# Rattus norvegicus E3 ubiquitin-protein ligase RING2 (Rnf2)

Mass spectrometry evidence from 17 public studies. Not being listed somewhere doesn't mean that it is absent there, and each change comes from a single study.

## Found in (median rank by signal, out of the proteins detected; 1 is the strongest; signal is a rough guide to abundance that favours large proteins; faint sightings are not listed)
- R28 cells | no. 1200 of 4200 (1 study)
- INS-1 cells | no. 1600 of 5000 (1 study)
- INS-1E cells | no. 2500 of 10000 (1 study)
- astrocytes | no. 1500 of 3700 (1 study)
- INS-1 832/13 cells | no. 1500 of 3200 (1 study)
- thymus | no. 1900 of 3800 (1 study)
- spleen | no. 1700 of 2600 (1 study)
- spermatocytes | no. 2200 of 4300 (1 study)
- oligodendrocyte precursor cells | no. 2300 of 3400 (1 study)
- heart primordium | no. 3300 of 7200 (1 study)
- cortical neurons | no. 2800 of 4700 (1 study)
- cultured neuronal cells | no. 3300 of 6300 (1 study)
- testis | no. 3400 of 5600 (1 study)
- primitive heart tube | no. 3900 of 7100 (1 study)
- cardiomyocytes | no. 3600 of 5500 (1 study)
- NR8383 cells | no. 4000 of 6000 (1 study)
- neurointermediate lobe of pituitary | no. 4400 of 7000 (1 study)
- bone marrow mesenchymal stromal cells | no. 4900 of 7300 (1 study)

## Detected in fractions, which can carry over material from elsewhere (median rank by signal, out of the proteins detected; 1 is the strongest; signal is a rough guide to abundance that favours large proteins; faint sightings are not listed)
- INS-1E cells, nucleus | no. 890 of 9300 (1 study)
- INS-1E cells, membranes | no. 1600 of 9300 (1 study)

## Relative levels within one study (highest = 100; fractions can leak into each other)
- fractions of INS-1E cells: nucleus 100, membranes 33, whole 19, cytoplasm 5

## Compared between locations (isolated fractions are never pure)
- Rattus norvegicus INS-1E cells; cytoplasm vs total lysate: 4.9-fold lower (n=3)
- Rattus norvegicus INS-1E cells; nucleus vs total lysate: 5.1-fold higher (n=3)